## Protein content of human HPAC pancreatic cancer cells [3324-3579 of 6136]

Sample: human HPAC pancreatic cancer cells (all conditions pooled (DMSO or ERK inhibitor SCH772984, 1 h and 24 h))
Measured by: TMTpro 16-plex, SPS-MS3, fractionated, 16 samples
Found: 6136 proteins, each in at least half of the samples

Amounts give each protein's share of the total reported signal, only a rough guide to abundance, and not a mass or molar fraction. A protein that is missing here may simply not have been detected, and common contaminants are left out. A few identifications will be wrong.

| rank | gene name | share (ppm) |
| --- | --- | --- |
| 3324 | NAT1 | 27 |
| 3325 | AP3M2 | 27 |
| 3326 | PRR12 | 27 |
| 3327 | CD47 | 27 |
| 3328 | ELMOD2 | 27 |
| 3329 | GEMIN2 | 27 |
| 3330 | CRELD1 | 27 |
| 3331 | SEC61B | 27 |
| 3332 | ZFP91 | 27 |
| 3333 | SFT2D3 | 27 |
| 3334 | ACAD8 | 27 |
| 3335 | ENDOG | 27 |
| 3336 | AUP1 | 27 |
| 3337 | OSGEP | 27 |
| 3338 | NRBF2 | 27 |
| 3339 | TELO2 | 27 |
| 3340 | NDUFAF3 | 27 |
| 3341 | GMPR2 | 26 |
| 3342 | NACC1 | 26 |
| 3343 | HNMT | 26 |
| 3344 | PRPF38A | 26 |
| 3345 | NFAT5 | 26 |
| 3346 | DHTKD1 | 26 |
| 3347 | JMJD1C | 26 |
| 3348 | UTP11 | 26 |
| 3349 | MNAT1 | 26 |
| 3350 | LYN | 26 |
| 3351 | SURF1 | 26 |
| 3352 | OSBPL10 | 26 |
| 3353 | VTI1B | 26 |
| 3354 | MED17 | 26 |
| 3355 | TRIM21 | 26 |
| 3356 | JMJD6 | 26 |
| 3357 | SNX27 | 26 |
| 3358 | CCND1 | 26 |
| 3359 | EI24 | 26 |
| 3360 | FXR2 | 26 |
| 3361 | LIPA | 26 |
| 3362 | BIRC2 | 26 |
| 3363 | MYD88 | 26 |
| 3364 | COG5 | 26 |
| 3365 | ZDHHC5 | 26 |
| 3366 | USP47 | 26 |
| 3367 | LY75 | 26 |
| 3368 | ORC2 | 26 |
| 3369 | MRPS7 | 26 |
| 3370 | PPT1 | 26 |
| 3371 | RXRB | 26 |
| 3372 | AURKB | 26 |
| 3373 | PRKAB1 | 26 |
| 3374 | C19orf53 | 26 |
| 3375 | CLSPN | 26 |
| 3376 | MMAB | 26 |
| 3377 | STEAP3 | 26 |
| 3378 | NCBP2 | 26 |
| 3379 | MPZL1 | 26 |
| 3380 | RBPJ | 26 |
| 3381 | CCDC127 | 26 |
| 3382 | RPL7L1 | 26 |
| 3383 | MRPS6 | 26 |
| 3384 | MAP2K4 | 26 |
| 3385 | MECOM | 26 |
| 3386 | APAF1 | 25 |
| 3387 | GCDH | 25 |
| 3388 | ERC1 | 25 |
| 3389 | GTF3C5 | 25 |
| 3390 | ERGIC3 | 25 |
| 3391 | WDR74 | 25 |
| 3392 | ACOT11 | 25 |
| 3393 | CRK | 25 |
| 3394 | KIFBP | 25 |
| 3395 | CRTAP | 25 |
| 3396 | RSRC2 | 25 |
| 3397 | ATRX | 25 |
| 3398 | PPP1R9B | 25 |
| 3399 | NTPCR | 25 |
| 3400 | POMP | 25 |
| 3401 | RAI1 | 25 |
| 3402 | RMDN3 | 25 |
| 3403 | CLIC5 | 25 |
| 3404 | GTF3C2 | 25 |
| 3405 | RELCH | 25 |
| 3406 | DCP1A | 25 |
| 3407 | UCK2 | 25 |
| 3408 | BUB1B | 25 |
| 3409 | XPNPEP3 | 25 |
| 3410 | NT5C | 25 |
| 3411 | ZNF318 | 25 |
| 3412 | OSBPL1A | 25 |
| 3413 | URB2 | 25 |
| 3414 | CLDN7 | 25 |
| 3415 | AURKA | 25 |
| 3416 | RABL6 | 25 |
| 3417 | SLC27A2 | 25 |
| 3418 | PRTFDC1 | 25 |
| 3419 | POLE4 | 25 |
| 3420 | RAB4A | 25 |
| 3421 | CHD1L | 25 |
| 3422 | MRPL30 | 25 |
| 3423 | GLRX5 | 25 |
| 3424 | ZMYM2 | 25 |
| 3425 | PAG1 | 25 |
| 3426 | PACSIN3 | 25 |
| 3427 | RING1 | 25 |
| 3428 | PSMB10 | 25 |
| 3429 | GINS3 | 25 |
| 3430 | LANCL2 | 25 |
| 3431 | LRRC20 | 25 |
| 3432 | JUNB | 25 |
| 3433 | SIPA1L1 | 25 |
| 3434 | GNPAT | 25 |
| 3435 | PVR | 25 |
| 3436 | KIN | 25 |
| 3437 | MYO5C | 25 |
| 3438 | BRAT1 | 25 |
| 3439 | ZWILCH | 25 |
| 3440 | HMGN5 | 25 |
| 3441 | RRAS | 25 |
| 3442 | EXOSC6 | 25 |
| 3443 | DDX52 | 25 |
| 3444 | PALS2 | 25 |
| 3445 | DYNLL2 | 25 |
| 3446 | TM4SF4 | 25 |
| 3447 | CDK9 | 25 |
| 3448 | DERL1 | 25 |
| 3449 | ASF1A | 25 |
| 3450 | PLA2G4A | 25 |
| 3451 | RBM15B | 25 |
| 3452 | ANKS1A | 25 |
| 3453 | NME3 | 25 |
| 3454 | SCYL3 | 25 |
| 3455 | ANKRD22 | 25 |
| 3456 | FAR1 | 25 |
| 3457 | SUFU | 25 |
| 3458 | SNX17 | 24 |
| 3459 | LEO1 | 24 |
| 3460 | BRD2 | 24 |
| 3461 | REPS1 | 24 |
| 3462 | TNFRSF10D | 24 |
| 3463 | NFYC | 24 |
| 3464 | RBPMS | 24 |
| 3465 | ACOT8 | 24 |
| 3466 | TDRD7 | 24 |
| 3467 | H6PD | 24 |
| 3468 | CASP7 | 24 |
| 3469 | POGLUT1 | 24 |
| 3470 | CCDC91 | 24 |
| 3471 | DHX8 | 24 |
| 3472 | ARK2N | 24 |
| 3473 | KAT7 | 24 |
| 3474 | CHLSN | 24 |
| 3475 | SETX | 24 |
| 3476 | PFDN4 | 24 |
| 3477 | ZNF217 | 24 |
| 3478 | AFAP1 | 24 |
| 3479 | NDUFA12 | 24 |
| 3480 | HARS2 | 24 |
| 3481 | ARAF | 24 |
| 3482 | TOR1B | 24 |
| 3483 | MAN1B1 | 24 |
| 3484 | BAG4 | 24 |
| 3485 | PSMF1 | 24 |
| 3486 | ALG2 | 24 |
| 3487 | GATAD2B | 24 |
| 3488 | NOB1 | 24 |
| 3489 | CARS2 | 24 |
| 3490 | BRCC3 | 24 |
| 3491 | LLPH | 24 |
| 3492 | PAK4 | 24 |
| 3493 | ODR4 | 24 |
| 3494 | MPHOSPH8 | 24 |
| 3495 | TBC1D10A | 24 |
| 3496 | RFT1 | 24 |
| 3497 | EXOSC3 | 24 |
| 3498 | TFB1M | 24 |
| 3499 | KAT2A | 24 |
| 3500 | SORBS1 | 24 |
| 3501 | MED15 | 24 |
| 3502 | NAA40 | 24 |
| 3503 | GRK2 | 24 |
| 3504 | TTC19 | 24 |
| 3505 | ANKMY2 | 24 |
| 3506 | POLR1F | 24 |
| 3507 | NANP | 24 |
| 3508 | ELP2 | 24 |
| 3509 | QKI | 24 |
| 3510 | RANBP6 | 23 |
| 3511 | NAGLU | 23 |
| 3512 | GGCX | 23 |
| 3513 | MRPL58 | 23 |
| 3514 | CHCHD2/CHCHD2P9 | 23 |
| 3515 | TOR4A | 23 |
| 3516 | SYNJ2BP | 23 |
| 3517 | NGEF | 23 |
| 3518 | PUS1 | 23 |
| 3519 | RIOX1 | 23 |
| 3520 | CCS | 23 |
| 3521 | PEX5 | 23 |
| 3522 | ARL6IP4 | 23 |
| 3523 | SPAG7 | 23 |
| 3524 | HIF1A | 23 |
| 3525 | LIN7C | 23 |
| 3526 | HMG20A | 23 |
| 3527 | PPP6R2 | 23 |
| 3528 | KCNK1 | 23 |
| 3529 | MSMO1 | 23 |
| 3530 | BAZ2A | 23 |
| 3531 | SCAF1 | 23 |
| 3532 | DNAAF10 | 23 |
| 3533 | POM121C | 23 |
| 3534 | SNAP29 | 23 |
| 3535 | MBD3 | 23 |
| 3536 | FAM111B | 23 |
| 3537 | CSTF2 | 23 |
| 3538 | CTSH | 23 |
| 3539 | SLC25A12 | 23 |
| 3540 | CHEK2 | 23 |
| 3541 | DHRS1 | 23 |
| 3542 | CCZ1/CCZ1B | 23 |
| 3543 | DAPK1 | 23 |
| 3544 | RRAGC | 23 |
| 3545 | SAP130 | 23 |
| 3546 | RPS6KB1 | 23 |
| 3547 | GNPDA2 | 23 |
| 3548 | C1orf174 | 23 |
| 3549 | COG1 | 23 |
| 3550 | MZT2B | 23 |
| 3551 | VPS33A | 23 |
| 3552 | IL1RN | 23 |
| 3553 | NR2F1 | 23 |
| 3554 | GLA | 23 |
| 3555 | PLEKHG3 | 23 |
| 3556 | CD2BP2 | 23 |
| 3557 | POLD2 | 23 |
| 3558 | ZMYM4 | 23 |
| 3559 | GGPS1 | 23 |
| 3560 | TRAPPC11 | 23 |
| 3561 | POLR2G | 23 |
| 3562 | PIK3R4 | 23 |
| 3563 | HPF1 | 23 |
| 3564 | SDF2 | 23 |
| 3565 | SLX9 | 23 |
| 3566 | LRWD1 | 23 |
| 3567 | PLBD2 | 23 |
| 3568 | SNX3 | 23 |
| 3569 | RAD18 | 23 |
| 3570 | LGALSL | 23 |
| 3571 | ELP3 | 23 |
| 3572 | MVK | 23 |
| 3573 | PLCD1 | 23 |
| 3574 | POLE3 | 23 |
| 3575 | AGFG1 | 23 |
| 3576 | MTMR3 | 22 |
| 3577 | MBOAT2 | 22 |
| 3578 | INTS9 | 22 |
| 3579 | INTS12 | 22 |